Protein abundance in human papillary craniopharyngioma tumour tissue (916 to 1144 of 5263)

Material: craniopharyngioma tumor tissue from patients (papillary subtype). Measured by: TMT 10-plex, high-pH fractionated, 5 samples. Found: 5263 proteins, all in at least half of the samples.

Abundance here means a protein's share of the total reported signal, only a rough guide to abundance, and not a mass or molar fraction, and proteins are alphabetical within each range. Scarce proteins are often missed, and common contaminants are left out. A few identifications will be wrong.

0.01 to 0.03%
{"gene or accession": "A8K2T7", "protein name": "Receptor protein-tyrosine kinase"}
{"gene or accession": "A8K566", "protein name": "cDNA FLJ78246, highly similar to Homo sapiens splicing factor 3a, subunit 3, 60kDa (SF3A3), mRNA"}
{"gene or accession": "A8K586", "protein name": "AP-3 complex subunit beta"}
{"gene or accession": "A8K787", "protein name": "cDNA FLJ75273, highly similar to Homo sapiens solute carrier family 25 (mitochondrial carrier"}
{"gene or accession": "A8K7N0", "protein name": "cDNA FLJ75556, highly similar to Homo sapiens ribosomal protein L14, mRNA"}
{"gene or accession": "ACADSB", "protein name": "Short/branched chain specific acyl-CoA dehydrogenase, mitochondrial"}
{"gene or accession": "ACIN1", "protein name": "Apoptotic chromatin condensation inducer in the nucleus"}
{"gene or accession": "ACOX1", "protein name": "Acyl-coenzyme A oxidase"}
{"gene or accession": "ADAR", "protein name": "Double-stranded RNA-specific adenosine deaminase"}
{"gene or accession": "ADD1", "protein name": "Alpha-adducin"}
{"gene or accession": "AIMP1", "protein name": "Aminoacyl tRNA synthase complex-interacting multifunctional protein 1"}
{"gene or accession": "AK1", "protein name": "Adenylate kinase isoenzyme 1"}
{"gene or accession": "ANO6", "protein name": "Anoctamin-6"}
{"gene or accession": "APEX1", "protein name": "DNA repair nuclease/redox regulator APEX1"}
{"gene or accession": "APOO", "protein name": "MICOS complex subunit MIC26"}
{"gene or accession": "ARHGAP1", "protein name": "Rho GTPase-activating protein 1"}
{"gene or accession": "ARHGDIA", "protein name": "Rho GDP-dissociation inhibitor 1"}
{"gene or accession": "ARPC1B", "protein name": "Actin-related protein 2/3 complex subunit 1B"}
{"gene or accession": "ASS1", "protein name": "Argininosuccinate synthase"}
{"gene or accession": "ATIC", "protein name": "Bifunctional purine biosynthesis protein ATIC"}
{"gene or accession": "ATP2B1", "protein name": "Plasma membrane calcium-transporting ATPase 1"}
{"gene or accession": "ATP5F1D", "protein name": "ATP synthase F(1) complex subunit delta, mitochondrial"}
{"gene or accession": "ATP6V1E1", "protein name": "ATPase, H+ transporting, lysosomal 31kDa, V1 subunit E isoform 1"}
{"gene or accession": "B2R4C1", "protein name": "cDNA, FLJ92036, highly similar to Homo sapiens ribosomal protein L31 (RPL31), mRNA"}
{"gene or accession": "B2R4D5", "protein name": "Actin-related protein 2/3 complex subunit 3"}
{"gene or accession": "B2R642", "protein name": "cDNA, FLJ92775, highly similar to Homo sapiens melanoma cell adhesion molecule (MCAM), mRNA"}
{"gene or accession": "B2R6P3", "protein name": "cDNA, FLJ93047, highly similar to Homo sapiens matrix metallopeptidase 14 (membrane-inserted) (MMP14), mRNA"}
{"gene or accession": "B2R6S9", "protein name": "cDNA, FLJ93097, highly similar to Homo sapiens low density lipoprotein receptor-related protein associated protein 1 (LRPAP1), mRNA"}
{"gene or accession": "B2R860", "protein name": "cDNA, FLJ93752, highly similar to Homo sapiens phosphoribosyl pyrophosphate synthetase 2 (PRPS2), mRNA"}
{"gene or accession": "B2R888", "protein name": "Monocyte differentiation antigen CD14"}
{"gene or accession": "B2RBL3", "protein name": "Thymidine phosphorylase"}
{"gene or accession": "B2RCM2", "protein name": "cDNA, FLJ96156, highly similar to Homo sapiens leucyl-tRNA synthetase (LARS), mRNA"}
{"gene or accession": "B3KRM2", "protein name": "Serine/threonine-protein phosphatase"}
{"gene or accession": "B4DJ38", "protein name": "cDNA FLJ56092, highly similar to Pentatricopeptide repeat protein 1"}
{"gene or accession": "B4DPG9", "protein name": "cDNA FLJ59630, highly similar to Growth hormone-inducible transmembrane protein"}
{"gene or accession": "B4DZF2", "protein name": "cDNA FLJ59571, highly similar to Eukaryotic translation initiation factor 4gamma 2"}
{"gene or accession": "B4E0X1", "protein name": "Beta-2-microglobulin"}
{"gene or accession": "B4E1B2", "protein name": "cDNA FLJ53691, highly similar to Serotransferrin"}
{"gene or accession": "B4E2L0", "protein name": "cDNA FLJ54730, highly similar to cAMP-dependent protein kinase, beta-2-catalytic subunit (EC 2.7.11.11)"}
{"gene or accession": "BAG3", "protein name": "BAG family molecular chaperone regulator 3"}
{"gene or accession": "BANF1", "protein name": "Barrier to autointegration factor 1, isoform CRA_a"}
{"gene or accession": "BCAT2", "protein name": "Branched-chain-amino-acid aminotransferase, mitochondrial"}
{"gene or accession": "C14orf166", "protein name": "RNA transcription, translation and transport factor protein"}
{"gene or accession": "CASK", "protein name": "Peripheral plasma membrane protein CASK"}
{"gene or accession": "CBX1", "protein name": "CBX1 protein"}
{"gene or accession": "CBX3", "protein name": "Chromobox protein homolog 3"}
{"gene or accession": "CD63", "protein name": "Tetraspanin"}
{"gene or accession": "CD74-Ntrk1", "protein name": "Tyrosine-protein kinase receptor"}
{"gene or accession": "CD81", "protein name": "Tetraspanin"}
{"gene or accession": "CDC42BPB", "protein name": "CDC42 binding protein kinase beta (DMPK-like), isoform CRA_a"}
{"gene or accession": "CDK5RAP3", "protein name": "CDK5 regulatory subunit-associated protein 3"}
{"gene or accession": "CHMP4B", "protein name": "Charged multivesicular body protein 4b"}
{"gene or accession": "CHP", "protein name": "Calcium binding protein P22, isoform CRA_a"}
{"gene or accession": "CISD2", "protein name": "CDGSH iron-sulfur domain-containing protein 2"}
{"gene or accession": "CKAP5", "protein name": "Cytoskeleton-associated protein 5"}
{"gene or accession": "CLIC1", "protein name": "Chloride intracellular channel protein 1"}
{"gene or accession": "CLTA", "protein name": "Clathrin light chain A"}
{"gene or accession": "CNN3", "protein name": "Calponin-3"}
{"gene or accession": "COA3", "protein name": "Cytochrome c oxidase assembly factor 3 homolog, mitochondrial"}
{"gene or accession": "COL17A1", "protein name": "Collagen, type XVII, alpha 1, isoform CRA_b"}
{"gene or accession": "COLGALT1", "protein name": "Procollagen galactosyltransferase 1"}
{"gene or accession": "CORO1A", "protein name": "Coronin"}
{"gene or accession": "CORO1B", "protein name": "Coronin-1B"}
{"gene or accession": "COTL1", "protein name": "Coactosin-like protein"}
{"gene or accession": "COX7A2", "protein name": "Cytochrome c oxidase subunit 7A2, mitochondrial"}
{"gene or accession": "CRMP1", "protein name": "Dihydropyrimidinase-related protein 1"}
{"gene or accession": "CROCC", "protein name": "Rootletin"}
{"gene or accession": "CRYBG1", "protein name": "Beta/gamma crystallin domain-containing protein 1"}
{"gene or accession": "CSNK2A1", "protein name": "CSNK2A1 protein"}
{"gene or accession": "CYCS", "protein name": "Cytochrome c"}
{"gene or accession": "DAG1", "protein name": "Dystroglycan 1 (Dystrophin-associated glycoprotein 1), isoform CRA_a"}
{"gene or accession": "DBN1", "protein name": "Drebrin"}
{"gene or accession": "DCXR", "protein name": "L-xylulose reductase"}
{"gene or accession": "DEFA1", "protein name": "Neutrophil defensin 1"}
{"gene or accession": "DIABLO", "protein name": "Diablo-like protein isoform 1"}
{"gene or accession": "DNAJA2", "protein name": "DnaJ (Hsp40) homolog, subfamily A, member 2, isoform CRA_a"}
{"gene or accession": "DNAJC13", "protein name": "DnaJ homolog subfamily C member 13"}
{"gene or accession": "DNAJC3", "protein name": "DnaJ homolog subfamily C member 3"}
{"gene or accession": "DNAJC5", "protein name": "DnaJ homolog subfamily C member 5"}
{"gene or accession": "EEF1B2", "protein name": "Eukaryotic translation elongation factor 1 beta 2, isoform CRA_a"}
{"gene or accession": "EHD1", "protein name": "EH domain-containing protein 1"}
{"gene or accession": "EIF3E", "protein name": "Eukaryotic translation initiation factor 3 subunit E"}
{"gene or accession": "EIF3S3", "protein name": "Eukaryotic translation initiation factor 3 subunit H"}
{"gene or accession": "ELAVL1", "protein name": "ELAV-like protein 1"}
{"gene or accession": "EMILIN2", "protein name": "EMILIN-2"}
{"gene or accession": "EPB41L1", "protein name": "Band 4.1-like protein 1"}
{"gene or accession": "ERAP1", "protein name": "Endoplasmic reticulum aminopeptidase 1"}
{"gene or accession": "ERLIN1", "protein name": "Erlin-1"}
{"gene or accession": "FABP5", "protein name": "Fatty acid-binding protein 5"}
{"gene or accession": "FAM83H", "protein name": "Protein FAM83H"}
{"gene or accession": "FARSB", "protein name": "Phenylalanine--tRNA ligase beta subunit"}
{"gene or accession": "FBLN1", "protein name": "Fibulin-1"}
{"gene or accession": "FHL2", "protein name": "Four and a half LIM domains protein 2"}
{"gene or accession": "FKBP3", "protein name": "Peptidyl-prolyl cis-trans isomerase FKBP3"}
{"gene or accession": "FLJ10292", "protein name": "Mago nashi protein"}
{"gene or accession": "FMC1", "protein name": "Protein FMC1 homolog"}
{"gene or accession": "FMOD", "protein name": "Fibromodulin"}
{"gene or accession": "GBF1", "protein name": "Golgi-specific brefeldin A-resistance guanine nucleotide exchange factor 1"}
{"gene or accession": "GDI1", "protein name": "Rab GDP dissociation inhibitor alpha"}
{"gene or accession": "GFPT1", "protein name": "Glutamine--fructose-6-phosphate aminotransferase [isomerizing] 1"}
{"gene or accession": "GLUL", "protein name": "Glutamine synthetase"}
{"gene or accession": "GNAQ", "protein name": "Guanine nucleotide-binding protein G(q) subunit alpha"}
{"gene or accession": "GPX1", "protein name": "Glutathione peroxidase"}
{"gene or accession": "GRB2", "protein name": "Growth factor receptor-bound protein 2"}
{"gene or accession": "hCG_1998059", "protein name": "IgG receptor FcRn large subunit p51"}
{"gene or accession": "HEL-S-2", "protein name": "Cystatin"}
{"gene or accession": "HEL-S-97n", "protein name": "Epididymis secretory sperm binding protein Li 97n"}
{"gene or accession": "HLA-A", "protein name": "HLA class I histocompatibility antigen, A alpha chain"}
{"gene or accession": "HMOX2", "protein name": "Heme oxygenase 2"}
{"gene or accession": "HNRPDL", "protein name": "Heterogeneous nuclear ribonucleoprotein D-like, isoform CRA_a"}
{"gene or accession": "HSD17B11", "protein name": "Estradiol 17-beta-dehydrogenase 11"}
{"gene or accession": "HTRA1", "protein name": "Serine protease HTRA1"}
{"gene or accession": "I6TRR8", "protein name": "SND1-BRAF fusion"}
{"gene or accession": "ICAM1", "protein name": "Intercellular adhesion molecule 1"}
{"gene or accession": "IFI16", "protein name": "Interferon, gamma-inducible protein 16, isoform CRA_a"}
{"gene or accession": "IGFBP5", "protein name": "Insulin-like growth factor-binding protein 5"}
{"gene or accession": "IKBIP", "protein name": "Inhibitor of nuclear factor kappa-B kinase-interacting protein"}
{"gene or accession": "IMPDH2", "protein name": "Inosine-5'-monophosphate dehydrogenase 2"}
{"gene or accession": "INA", "protein name": "Alpha-internexin"}
{"gene or accession": "ITGAM", "protein name": "Integrin alpha-M"}
{"gene or accession": "ITGB5", "protein name": "Integrin beta-5"}
{"gene or accession": "ITPR2", "protein name": "Inositol 1,4,5-trisphosphate-gated calcium channel ITPR2"}
{"gene or accession": "KHSRP", "protein name": "Far upstream element-binding protein 2"}
{"gene or accession": "LAMP2", "protein name": "Lysosome-associated membrane glycoprotein 2"}
{"gene or accession": "LANCL1", "protein name": "LanC lantibiotic synthetase component C-like 1 (Bacterial), isoform CRA_b"}
{"gene or accession": "LEMD2", "protein name": "LEM domain-containing protein 2"}
{"gene or accession": "LPCAT2", "protein name": "Lysophosphatidylcholine acyltransferase 2"}
{"gene or accession": "MAGT1", "protein name": "Magnesium transporter protein 1"}
{"gene or accession": "MCCC1", "protein name": "Methylcrotonoyl-CoA carboxylase subunit alpha, mitochondrial"}
{"gene or accession": "MCU", "protein name": "Calcium uniporter protein, mitochondrial"}
{"gene or accession": "MESD", "protein name": "LRP chaperone MESD"}
{"gene or accession": "MFN2", "protein name": "Mitofusin-2"}
{"gene or accession": "MIA3", "protein name": "Transport and Golgi organization protein 1 homolog"}
{"gene or accession": "MMUT", "protein name": "Methylmalonyl-CoA mutase, mitochondrial"}
{"gene or accession": "MNDA", "protein name": "Myeloid cell nuclear differentiation antigen, isoform CRA_a"}
{"gene or accession": "MTDH", "protein name": "Protein LYRIC"}
{"gene or accession": "MTX2", "protein name": "Metaxin-2"}
{"gene or accession": "MYO18A", "protein name": "Unconventional myosin-XVIIIa"}
{"gene or accession": "NACA", "protein name": "Nascent polypeptide-associated complex subunit alpha, muscle-specific form"}
{"gene or accession": "NAGK", "protein name": "N-acetyl-D-glucosamine kinase"}
{"gene or accession": "NAPG", "protein name": "N-ethylmaleimide-sensitive factor attachment protein, gamma, isoform CRA_b"}
{"gene or accession": "NARS1", "protein name": "Asparagine--tRNA ligase, cytoplasmic"}
{"gene or accession": "NBAS", "protein name": "NBAS subunit of NRZ tethering complex"}
{"gene or accession": "NDUFA11", "protein name": "NADH dehydrogenase [ubiquinone] 1 alpha subcomplex subunit 11"}
{"gene or accession": "NDUFA4", "protein name": "Cytochrome c oxidase subunit NDUFA4"}
{"gene or accession": "NDUFA5", "protein name": "NADH dehydrogenase (Ubiquinone) 1 alpha subcomplex, 5, 13kDa, isoform CRA_b"}
{"gene or accession": "NDUFB6", "protein name": "NADH dehydrogenase [ubiquinone] 1 beta subcomplex subunit 6"}
{"gene or accession": "NDUFS5", "protein name": "NADH dehydrogenase [ubiquinone] iron-sulfur protein 5"}
{"gene or accession": "NPTN", "protein name": "Neuroplastin"}
{"gene or accession": "NUCB2", "protein name": "Nucleobindin 2, isoform CRA_b"}
{"gene or accession": "NUP155", "protein name": "Nuclear pore complex protein Nup155"}
{"gene or accession": "OAS2", "protein name": "2'-5'-oligoadenylate synthase 2"}
{"gene or accession": "PACSIN2", "protein name": "Protein kinase C and casein kinase substrate in neurons protein 2"}
{"gene or accession": "PAFAH1B1", "protein name": "Platelet-activating factor acetylhydrolase IB subunit beta"}
{"gene or accession": "PBEF1", "protein name": "Pre-B-cell colony enhancing factor 1, isoform CRA_a"}
{"gene or accession": "PCK2", "protein name": "Phosphoenolpyruvate carboxykinase [GTP], mitochondrial"}
{"gene or accession": "PCMT1", "protein name": "Protein-L-isoaspartate O-methyltransferase"}
{"gene or accession": "PFKM", "protein name": "ATP-dependent 6-phosphofructokinase, muscle type"}
{"gene or accession": "PI4K2A", "protein name": "Phosphatidylinositol 4-kinase type 2-alpha"}
{"gene or accession": "PLIN3", "protein name": "Perilipin-3"}
{"gene or accession": "PMPCA", "protein name": "Mitochondrial-processing peptidase subunit alpha"}
{"gene or accession": "PNPT1", "protein name": "Polyribonucleotide nucleotidyltransferase 1, mitochondrial"}
{"gene or accession": "PRKCA", "protein name": "Protein kinase C alpha type"}
{"gene or accession": "PRPF6", "protein name": "Pre-mRNA-processing factor 6"}
{"gene or accession": "PSMA2", "protein name": "Proteasome subunit alpha type"}
{"gene or accession": "PSMA3", "protein name": "Proteasome subunit alpha type-3"}
{"gene or accession": "PSMB1", "protein name": "Proteasome subunit beta type-1"}
{"gene or accession": "PSMC6", "protein name": "26S protease regulatory subunit 10B"}
{"gene or accession": "PSPC1", "protein name": "Paraspeckle component 1"}
{"gene or accession": "PTGES2", "protein name": "Prostaglandin E synthase 2"}
{"gene or accession": "PUF60", "protein name": "Poly(U)-binding-splicing factor PUF60"}
{"gene or accession": "Q13850", "protein name": "Peripheral benzodiazepine receptor"}
{"gene or accession": "Q59FR8", "protein name": "Galectin"}
{"gene or accession": "RAB1B", "protein name": "Ras-related protein Rab-1B"}
{"gene or accession": "RAB21", "protein name": "RAB21, member RAS oncogene family, isoform CRA_a"}
{"gene or accession": "RAD23B", "protein name": "UV excision repair protein RAD23 homolog B"}
{"gene or accession": "RAD50", "protein name": "DNA repair protein RAD50"}
{"gene or accession": "RAI14", "protein name": "Ankycorbin"}
{"gene or accession": "RANBP2", "protein name": "E3 SUMO-protein ligase RanBP2"}
{"gene or accession": "RBM8", "protein name": "RNA-binding protein 8A"}
{"gene or accession": "RECQL", "protein name": "ATP-dependent DNA helicase Q1"}
{"gene or accession": "RO60", "protein name": "RNA-binding protein RO60"}
{"gene or accession": "RPL10", "protein name": "Large ribosomal subunit protein uL16"}
{"gene or accession": "RPL19", "protein name": "Large ribosomal subunit protein eL19"}
{"gene or accession": "RPL32", "protein name": "60S ribosomal protein L32"}
{"gene or accession": "RPL34", "protein name": "Large ribosomal subunit protein eL34"}
{"gene or accession": "RPS13", "protein name": "Small ribosomal subunit protein uS15"}
{"gene or accession": "RPS15", "protein name": "40S ribosomal protein S15"}
{"gene or accession": "RPS7", "protein name": "Small ribosomal subunit protein eS7"}
{"gene or accession": "RSL1D1", "protein name": "Ribosomal L1 domain-containing protein 1"}
{"gene or accession": "RTN1", "protein name": "Reticulon-1"}
{"gene or accession": "S6AWD3", "protein name": "IgG L chain"}
{"gene or accession": "SARS", "protein name": "Serine--tRNA ligase, cytoplasmic"}
{"gene or accession": "SCG2", "protein name": "Secretogranin-2"}
{"gene or accession": "SEC23IP", "protein name": "SEC23-interacting protein"}
{"gene or accession": "SEC61A1", "protein name": "Protein transport protein Sec61 subunit alpha isoform 1"}
{"gene or accession": "SEC62", "protein name": "Translocation protein SEC62"}
{"gene or accession": "SERPINF2", "protein name": "Alpha-2-antiplasmin"}
{"gene or accession": "SERPING1", "protein name": "Plasma protease C1 inhibitor"}
{"gene or accession": "seTCTP", "protein name": "Translationally-controlled tumor protein"}
{"gene or accession": "SF3A1", "protein name": "Splicing factor 3A subunit 1"}
{"gene or accession": "SKP1", "protein name": "S-phase kinase-associated protein 1"}
{"gene or accession": "SLK", "protein name": "STE20-like serine/threonine-protein kinase"}
{"gene or accession": "SMARCA5", "protein name": "SWI/SNF-related matrix-associated actin-dependent regulator of chromatin subfamily A member 5"}
{"gene or accession": "SMARCC2", "protein name": "SWI/SNF complex subunit SMARCC2"}
{"gene or accession": "SNRPB", "protein name": "Small nuclear ribonucleoprotein-associated proteins B and B'"}
{"gene or accession": "SNTB2", "protein name": "Beta-2-syntrophin"}
{"gene or accession": "SPCS2", "protein name": "Signal peptidase complex subunit 2"}
{"gene or accession": "SPCS3", "protein name": "Signal peptidase complex subunit 3 homolog (S. cerevisiae), isoform CRA_a"}
{"gene or accession": "SRSF9", "protein name": "Serine/arginine-rich splicing factor 9"}
{"gene or accession": "SSRP1", "protein name": "FACT complex subunit SSRP1"}
{"gene or accession": "STAT3", "protein name": "Signal transducer and activator of transcription 3"}
{"gene or accession": "STXBP3", "protein name": "Syntaxin-binding protein 3"}
{"gene or accession": "SUPT16H", "protein name": "FACT complex subunit SPT16"}
{"gene or accession": "TAF15", "protein name": "TATA-binding protein-associated factor 2N"}
{"gene or accession": "TM9SF3", "protein name": "Transmembrane 9 superfamily member 3"}
{"gene or accession": "TMED5", "protein name": "Transmembrane emp24 domain-containing protein 5"}
{"gene or accession": "TMX1", "protein name": "Thioredoxin-related transmembrane protein 1"}
{"gene or accession": "TMX3", "protein name": "Protein disulfide-isomerase TMX3"}
{"gene or accession": "TPD52L2", "protein name": "Tumor protein D54"}
{"gene or accession": "TPM2", "protein name": "Tropomyosin beta chain"}
{"gene or accession": "TPSB2", "protein name": "TPSB2 protein"}
{"gene or accession": "TRG14", "protein name": "Transformation-related protein 14"}
{"gene or accession": "TWF1", "protein name": "Twinfilin-1"}
{"gene or accession": "TXN", "protein name": "Thioredoxin"}
{"gene or accession": "UCHL1", "protein name": "Ubiquitin carboxyl-terminal hydrolase isozyme L1"}
{"gene or accession": "UPF1", "protein name": "Regulator of nonsense transcripts 1"}
{"gene or accession": "USP9X", "protein name": "Ubiquitin carboxyl-terminal hydrolase 9X"}
{"gene or accession": "VWA1", "protein name": "von Willebrand factor A domain-containing protein 1"}